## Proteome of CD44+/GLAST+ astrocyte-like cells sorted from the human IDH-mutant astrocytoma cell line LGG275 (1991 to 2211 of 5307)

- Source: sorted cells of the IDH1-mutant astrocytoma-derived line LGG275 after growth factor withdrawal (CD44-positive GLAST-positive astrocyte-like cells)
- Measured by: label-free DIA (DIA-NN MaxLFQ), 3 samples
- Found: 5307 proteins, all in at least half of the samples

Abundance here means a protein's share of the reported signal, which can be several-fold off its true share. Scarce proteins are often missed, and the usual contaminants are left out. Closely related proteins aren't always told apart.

Ras-related protein Rab-2B (RAB2B) [Q8WUD1]: 54 ppm; Eukaryotic translation initiation factor 5 (EIF5) [P55010]: 54 ppm; Tyrosine-protein kinase JAK1 (JAK1) [P23458]: 54 ppm; Small ribosomal subunit protein mS39 (PTCD3) [Q96EY7]: 54 ppm; Interleukin-1 receptor accessory protein (IL1RAP) [Q9NPH3]: 54 ppm; Protein FAM50A (FAM50A) [Q14320]: 54 ppm; Ribosomal protein uL30-like (RPL7L1) [Q6DKI1]: 54 ppm; Signal recognition particle receptor subunit beta (SRPRB) [Q9Y5M8]: 54 ppm; HBS1-like protein (HBS1L) [Q9Y450]: 54 ppm; UBX domain-containing protein 4 (UBXN4) [Q92575]: 54 ppm; RRP12-like protein (RRP12) [Q5JTH9]: 54 ppm; CDGSH iron-sulfur domain-containing protein 2 (CISD2) [Q8N5K1]: 54 ppm; DnaJ homolog subfamily C member 10 (DNAJC10) [Q8IXB1]: 54 ppm; Ubiquinone biosynthesis protein COQ9, mitochondrial (COQ9) [O75208]: 54 ppm; Extended synaptotagmin-1 (ESYT1) [Q9BSJ8]: 54 ppm; Transmembrane 9 superfamily member 4 (TM9SF4) [Q92544]: 54 ppm; CDK5 regulatory subunit-associated protein 3 (CDK5RAP3) [Q96JB5]: 54 ppm; Nucleoredoxin (NXN) [Q6DKJ4]: 54 ppm; Phosphoribosyltransferase domain-containing protein 1 (PRTFDC1) [Q9NRG1]: 54 ppm; Cytochrome c oxidase subunit 6B1 (COX6B1) [P14854]: 54 ppm; Phosphatidylserine lipase ABHD16A (ABHD16A) [O95870]: 54 ppm; Leucyl-cystinyl aminopeptidase (LNPEP) [Q9UIQ6]: 54 ppm; Lysophospholipase D GDPD1 (GDPD1) [Q8N9F7]: 53 ppm; NIF3-like protein 1 (NIF3L1) [Q9GZT8]: 53 ppm; Acyl-coenzyme A thioesterase 8 (ACOT8) [O14734]: 53 ppm; Clathrin light chain B (CLTB) [P09497]: 53 ppm; Ras suppressor protein 1 (RSU1) [Q15404]: 53 ppm.
GPI-anchor transamidase component PIGS (PIGS) [Q96S52]: 53 ppm; Estradiol 17-beta-dehydrogenase 11 (HSD17B11) [Q8NBQ5]: 53 ppm; Aladin (AAAS) [Q9NRG9]: 53 ppm; Protein phosphatase 3 catalytic subunit alpha (PPP3CA) [Q08209]: 53 ppm; Bifunctional coenzyme A synthase (COASY) [Q13057]: 53 ppm; Aspartyl aminopeptidase (DNPEP) [Q9ULA0]: 53 ppm; Unconventional myosin-Va (MYO5A) [Q9Y4I1]: 53 ppm; Pre-mRNA-splicing regulator WTAP (WTAP) [Q15007]: 53 ppm; YLP motif-containing protein 1 (YLPM1) [P49750]: 53 ppm; Ras-related protein R-Ras2 (RRAS2) [P62070]: 53 ppm; V-type proton ATPase subunit C 1 (ATP6V1C1) [P21283]: 53 ppm; Bax inhibitor 1 (TMBIM6) [P55061]: 53 ppm; Cyclin-dependent kinase 14 (CDK14) [O94921]: 53 ppm; Cytosolic Fe-S cluster assembly factor NUBP1 (NUBP1) [P53384]: 53 ppm; Small ribosomal subunit protein mS34 (MRPS34) [P82930]: 53 ppm; Short/branched chain specific acyl-CoA dehydrogenase, mitochondrial (ACADSB) [P45954]: 53 ppm; Protein SDA1 homolog (SDAD1) [Q9NVU7]: 53 ppm; Xaa-Pro aminopeptidase 1 (XPNPEP1) [Q9NQW7]: 53 ppm; GTPase-activating protein and VPS9 domain-containing protein 1 (GAPVD1) [Q14C86]: 53 ppm; RNA-binding protein Nova-2 (NOVA2) [Q9UNW9]: 53 ppm; Calpain-5 (CAPN5) [O15484]: 53 ppm; KIF-binding protein (KIFBP) [Q96EK5]: 53 ppm; Tyrosine-protein kinase BAZ1B (BAZ1B) [Q9UIG0]: 53 ppm; Spliceosome associated factor 3, U4/U6 recycling protein (SART3) [Q15020]: 53 ppm; Anamorsin (CIAPIN1) [Q6FI81]: 53 ppm; Pterin-4-alpha-carbinolamine dehydratase 2 (PCBD2) [Q9H0N5]: 53 ppm; Damage-control phosphatase ARMT1 (ARMT1) [Q9H993]: 53 ppm.
Leucine-rich repeat-containing protein 4B (LRRC4B) [Q9NT99]: 53 ppm; Ceramide synthase 1 (CERS1) [P27544]: 53 ppm; Jupiter microtubule associated homolog 1 (JPT1) [Q9UK76]: 53 ppm; Gamma-aminobutyric acid receptor-associated protein (GABARAP) [O95166]: 52 ppm; PEST proteolytic signal-containing nuclear protein (PCNP) [Q8WW12]: 52 ppm; Armadillo repeat-containing X-linked protein 3 (ARMCX3) [Q9UH62]: 52 ppm; Microtubule cross-linking factor 3 (MTCL3) [Q5TF21]: 52 ppm; Pleiotropic regulator 1 (PLRG1) [O43660]: 52 ppm; Heat shock 70 kDa protein 4L (HSPA4L) [O95757]: 52 ppm; Nucleoporin p54 (NUP54) [Q7Z3B4]: 52 ppm; Large ribosomal subunit protein mL46 (MRPL46) [Q9H2W6]: 52 ppm; Protein phosphatase 1 regulatory subunit 12A (PPP1R12A) [O14974]: 52 ppm; m7GpppX diphosphatase (DCPS) [Q96C86]: 52 ppm; NudC domain-containing protein 1 (NUDCD1) [Q96RS6]: 52 ppm; Oxidation resistance protein 1 (OXR1) [Q8N573]: 52 ppm; Leydig cell tumor 10 kDa protein homolog (C19orf53) [Q9UNZ5]: 52 ppm; WD repeat and FYVE domain-containing protein 1 (WDFY1) [Q8IWB7]: 52 ppm; Importin-9 (IPO9) [Q96P70]: 52 ppm; Ceramide synthase 2 (CERS2) [Q96G23]: 52 ppm; 5'-3' exoribonuclease 2 (XRN2) [Q9H0D6]: 52 ppm; Inositol polyphosphate 5-phosphatase K (INPP5K) [Q9BT40]: 52 ppm; Porphobilinogen deaminase (HMBS) [P08397]: 52 ppm; Probable N-acetyltransferase 14 (NAT14) [Q8WUY8]: 52 ppm; Vitamin K epoxide reductase complex subunit 1 (VKORC1) [Q9BQB6]: 52 ppm; Casein kinase II subunit alpha' (CSNK2A2) [P19784]: 51 ppm; CD151 antigen (CD151) [P48509]: 51 ppm; Protein S100-A10 (S100A10) [P60903]: 51 ppm.
WD repeat-containing protein 18 (WDR18) [Q9BV38]: 51 ppm; Thimet oligopeptidase (THOP1) [P52888]: 51 ppm; Proliferating cell nuclear antigen (PCNA) [P12004]: 51 ppm; Aminoacylase-1 (ACY1) [Q03154]: 51 ppm; Tapasin (TAPBP) [O15533]: 51 ppm; Eukaryotic translation initiation factor 5B (EIF5B) [O60841]: 51 ppm; Eukaryotic peptide chain release factor GTP-binding subunit ERF3A (GSPT1) [P15170]: 51 ppm; ATPase inhibitor, mitochondrial (ATP5IF1) [Q9UII2]: 51 ppm; Nuclear pore complex protein Nup50 (NUP50) [Q9UKX7]: 51 ppm; Electron transfer flavoprotein-ubiquinone oxidoreductase, mitochondrial (ETFDH) [Q16134]: 51 ppm; Deoxyuridine 5'-triphosphate nucleotidohydrolase, mitochondrial (DUT) [P33316]: 51 ppm; Ras-related protein Rab-8A (RAB8A) [P61006]: 51 ppm; Syntaxin-5 (STX5) [Q13190]: 51 ppm; Microfibrillar-associated protein 1 (MFAP1) [P55081]: 51 ppm; Growth hormone-inducible transmembrane protein (GHITM) [Q9H3K2]: 51 ppm; WD repeat-containing protein 82 (WDR82) [Q6UXN9]: 51 ppm; Signal recognition particle subunit SRP54 (SRP54) [P61011]: 51 ppm; Coatomer subunit epsilon (COPE) [O14579]: 51 ppm; ERI1 exoribonuclease 3 (ERI3) [O43414]: 51 ppm; Vacuolar protein sorting-associated protein 53 homolog (VPS53) [Q5VIR6]: 51 ppm; cAMP-dependent protein kinase catalytic subunit beta (PRKACB) [P22694]: 51 ppm; Cytosolic Fe-S cluster assembly factor NUBP2 (NUBP2) [Q9Y5Y2]: 51 ppm; Superkiller complex protein 8 (SKIC8) [Q9GZS3]: 51 ppm; NAD(+) hydrolase SARM1 (SARM1) [Q6SZW1]: 51 ppm; Calcium/calmodulin-dependent protein kinase type II subunit gamma (CAMK2G) [Q13555]: 51 ppm; Protein kish-A (TMEM167A) [Q8TBQ9]: 51 ppm; Protein-S-isoprenylcysteine O-methyltransferase (ICMT) [O60725]: 50 ppm.
Cytospin-B (SPECC1) [Q5M775]: 50 ppm; Negative elongation factor C/D (NELFCD) [Q8IXH7]: 50 ppm; Tubulin-specific chaperone D (TBCD) [Q9BTW9]: 50 ppm; TBC1 domain family member 13 (TBC1D13) [Q9NVG8]: 50 ppm; Signal transducing adapter molecule 1 (STAM) [Q92783]: 50 ppm; WD repeat domain phosphoinositide-interacting protein 2 (WIPI2) [Q9Y4P8]: 50 ppm; Golgi SNAP receptor complex member 2 (GOSR2) [O14653]: 50 ppm; Lysophosphatidylcholine acyltransferase 1 (LPCAT1) [Q8NF37]: 50 ppm; Signal recognition particle receptor subunit alpha (SRPRA) [P08240]: 50 ppm; Serine/threonine-protein phosphatase 2A 56 kDa regulatory subunit delta isoform (PPP2R5D) [Q14738]: 50 ppm; Elongation factor G, mitochondrial (GFM1) [Q96RP9]: 50 ppm; F-box-like/WD repeat-containing protein TBL1XR1 (TBL1XR1) [Q9BZK7]: 50 ppm; Neurolysin, mitochondrial (NLN) [Q9BYT8]: 50 ppm; Endophilin-B2 (SH3GLB2) [Q9NR46]: 50 ppm; Protein sel-1 homolog 1 (SEL1L) [Q9UBV2]: 50 ppm; Jupiter microtubule associated homolog 2 (JPT2) [Q9H910]: 50 ppm; Protein FAM91A1 (FAM91A1) [Q658Y4]: 50 ppm; Huntingtin-interacting protein 1-related protein (HIP1R) [O75146]: 50 ppm; Transmembrane 9 superfamily member 2 (TM9SF2) [Q99805]: 50 ppm; Dipeptidyl peptidase 2 (DPP7) [Q9UHL4]: 50 ppm; Cohesin subunit SA-2 (STAG2) [Q8N3U4]: 50 ppm; Chitinase domain-containing protein 1 (CHID1) [Q9BWS9]: 50 ppm; Lysine-specific demethylase 3B (KDM3B) [Q7LBC6]: 50 ppm; Deaminated glutathione amidase (NIT1) [Q86X76]: 50 ppm; Multifunctional procollagen lysine hydroxylase and glycosyltransferase LH3 (PLOD3) [O60568]: 50 ppm; ADP-ribosylation factor-like protein 2 (ARL2) [P36404]: 49 ppm; Methionine--tRNA ligase, mitochondrial (MARS2) [Q96GW9]: 49 ppm.
Interferon-induced protein with tetratricopeptide repeats 2 (IFIT2) [P09913]: 49 ppm; Pyridoxal phosphate homeostasis protein (PLPBP) [O94903]: 49 ppm; ATP-dependent RNA helicase DHX30 (DHX30) [Q7L2E3]: 49 ppm; U4/U6 small nuclear ribonucleoprotein Prp31 (PRPF31) [Q8WWY3]: 49 ppm; Ubiquitin carboxyl-terminal hydrolase 9X (USP9X) [Q93008]: 49 ppm; Focal adhesion kinase 1 (PTK2) [Q05397]: 49 ppm; CD276 antigen (CD276) [Q5ZPR3]: 49 ppm; Constitutive coactivator of PPAR-gamma-like protein 2 (FAM120C) [Q9NX05]: 49 ppm; Inner nuclear membrane protein Man1 (LEMD3) [Q9Y2U8]: 49 ppm; PHD finger protein 6 (PHF6) [Q8IWS0]: 49 ppm; Mitochondrial inner membrane m-AAA protease component AFG3L2 (AFG3L2) [Q9Y4W6]: 49 ppm; Polycomb protein EED (EED) [O75530]: 49 ppm; UDP-N-acetylhexosamine pyrophosphorylase-like protein 1 (UAP1L1) [Q3KQV9]: 49 ppm; Polyglutamine-binding protein 1 (PQBP1) [O60828]: 49 ppm; Arylsulfatase A (ARSA) [P15289]: 49 ppm; GMP reductase 2 (GMPR2) [Q9P2T1]: 49 ppm; Mitochondrial potassium channel ATP-binding subunit (ABCB8) [Q9NUT2]: 49 ppm; 26S proteasome non-ATPase regulatory subunit 9 (PSMD9) [O00233]: 49 ppm; Charged multivesicular body protein 5 (CHMP5) [Q9NZZ3]: 49 ppm; A-kinase anchor protein 8-like (AKAP8L) [Q9ULX6]: 49 ppm; Transducin beta-like protein 3 (TBL3) [Q12788]: 49 ppm; Arpin (ARPIN) [Q7Z6K5]: 49 ppm; RNA cytosine C(5)-methyltransferase NSUN2 (NSUN2) [Q08J23]: 49 ppm; AP-3 complex subunit beta-1 (AP3B1) [O00203]: 49 ppm; SNW domain-containing protein 1 (SNW1) [Q13573]: 48 ppm; Thymosin beta-10 (TMSB10) [P63313]: 48 ppm; Eukaryotic translation initiation factor 4 gamma 2 (EIF4G2) [P78344]: 48 ppm.
Mitochondrial intermediate peptidase (MIPEP) [Q99797]: 48 ppm; Transmembrane emp24 domain-containing protein 1 (TMED1) [Q13445]: 48 ppm; N(6)-adenosine-methyltransferase catalytic subunit METTL3 (METTL3) [Q86U44]: 48 ppm; Transformation/transcription domain-associated protein (TRRAP) [Q9Y4A5]: 48 ppm; c-Myc-binding protein (MYCBP) [Q99417]: 48 ppm; Multifunctional methyltransferase subunit TRM112-like protein (TRMT112) [Q9UI30]: 48 ppm; Alpha-1,3/1,6-mannosyltransferase ALG2 (ALG2) [Q9H553]: 48 ppm; Kinesin-like protein KIF7 (KIF7) [Q2M1P5]: 48 ppm; Dolichyldiphosphatase 1 (DOLPP1) [Q86YN1]: 48 ppm; Ras-related GTP-binding protein C (RRAGC) [Q9HB90]: 48 ppm; Rho GTPase-activating protein 12 (ARHGAP12) [Q8IWW6]: 48 ppm; Acyl-protein thioesterase 1 (LYPLA1) [O75608]: 48 ppm; Selenoprotein H (SELENOH) [Q8IZQ5]: 48 ppm; Actin-related protein 10 (ACTR10) [Q9NZ32]: 48 ppm; Nicotinamide/nicotinic acid mononucleotide adenylyltransferase 1 (NMNAT1) [Q9HAN9]: 48 ppm; Mitochondrial dicarboxylate carrier (SLC25A10) [Q9UBX3]: 48 ppm; Transforming growth factor beta-1-induced transcript 1 protein (TGFB1I1) [O43294]: 48 ppm; Unconventional myosin-VI (MYO6) [Q9UM54]: 48 ppm; 5-formyltetrahydrofolate cyclo-ligase (MTHFS) [P49914]: 48 ppm; Zinc finger protein-like 1 (ZFPL1) [O95159]: 48 ppm; Menin (MEN1) [O00255]: 48 ppm; B-cell CLL/lymphoma 7 protein family member A (BCL7A) [Q4VC05]: 48 ppm; Large ribosomal subunit protein uL10m (MRPL10) [Q7Z7H8]: 48 ppm; Neuronal tyrosine-phosphorylated phosphoinositide-3-kinase adapter 1 (NYAP1) [Q6ZVC0]: 48 ppm; E3 ubiquitin-protein ligase TRIP12 (TRIP12) [Q14669]: 48 ppm; Lambda-crystallin homolog (CRYL1) [Q9Y2S2]: 48 ppm; Retinal rod rhodopsin-sensitive cGMP 3',5'-cyclic phosphodiesterase subunit delta (PDE6D) [O43924]: 48 ppm.
ATP-dependent RNA helicase SUPV3L1, mitochondrial (SUPV3L1) [Q8IYB8]: 47 ppm; Nuclear pore complex protein Nup205 (NUP205) [Q92621]: 47 ppm; Voltage-dependent calcium channel subunit alpha-2/delta-1 (CACNA2D1) [P54289]: 47 ppm; Ras GTPase-activating protein 4 (RASA4) [O43374]: 47 ppm; A-kinase anchor protein 9 (AKAP9) [Q99996]: 47 ppm; ARF GTPase-activating protein GIT1 (GIT1) [Q9Y2X7]: 47 ppm; Cytochrome c oxidase assembly protein COX20, mitochondrial (COX20) [Q5RI15]: 47 ppm; WW domain-binding protein 11 (WBP11) [Q9Y2W2]: 47 ppm; Zinc finger Ran-binding domain-containing protein 2 (ZRANB2) [O95218]: 47 ppm; Copper chaperone for superoxide dismutase (CCS) [O14618]: 47 ppm; Leucine carboxyl methyltransferase 1 (LCMT1) [Q9UIC8]: 47 ppm; Cyclin-dependent kinase 6 (CDK6) [Q00534]: 47 ppm; DDB1- and CUL4-associated factor 7 (DCAF7) [P61962]: 47 ppm; TATA-binding protein-associated factor 2N (TAF15) [Q92804]: 47 ppm; Nucleolar complex protein 2 homolog (NOC2L) [Q9Y3T9]: 47 ppm; Coiled-coil domain-containing protein 22 (CCDC22) [O60826]: 47 ppm; Alpha-2-macroglobulin receptor-associated protein (LRPAP1) [P30533]: 47 ppm; Enhancer of mRNA-decapping protein 4 (EDC4) [Q6P2E9]: 47 ppm; Asparagine synthetase [glutamine-hydrolyzing] (ASNS) [P08243]: 47 ppm; Prefoldin subunit 3 (VBP1) [P61758]: 47 ppm; Transcription factor 12 (TCF12) [Q99081]: 47 ppm; Peptidyl-prolyl cis-trans isomerase G (PPIG) [Q13427]: 47 ppm; ATP-dependent clpX-like chaperone, mitochondrial (CLPX) [O76031]: 47 ppm; Tyrosine-protein kinase Yes (YES1) [P07947]: 47 ppm; 3-mercaptopyruvate sulfurtransferase (MPST) [P25325]: 47 ppm; Mitochondrial import inner membrane translocase subunit Tim22 (TIMM22) [Q9Y584]: 47 ppm; Mitochondrial fission factor (MFF) [Q9GZY8]: 47 ppm.
DIS3-like exonuclease 2 (DIS3L2) [Q8IYB7]: 47 ppm; Dual specificity mitogen-activated protein kinase kinase 1 (MAP2K1) [Q02750]: 47 ppm; Ubiquitin carboxyl-terminal hydrolase 10 (USP10) [Q14694]: 47 ppm; Antiviral innate immune response effector IFIT1 (IFIT1) [P09914]: 47 ppm; Transcription factor p65 (RELA) [Q04206]: 47 ppm.